# Small nuclear ribonucleoprotein G (SNRPG) in Canis lupus [J9P061]

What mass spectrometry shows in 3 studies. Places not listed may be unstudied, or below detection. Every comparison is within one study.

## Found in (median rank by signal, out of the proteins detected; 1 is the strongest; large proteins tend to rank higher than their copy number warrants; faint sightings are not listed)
- endothelial colony-forming cells [rank 1300 of 7200 (1 study)]
- mammary tumor [rank 800 of 2000 (1 study)]

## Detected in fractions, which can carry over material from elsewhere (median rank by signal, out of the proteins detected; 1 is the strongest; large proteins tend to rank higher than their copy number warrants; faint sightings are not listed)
- ileum, mucus [rank 860 of 3100 (1 study)]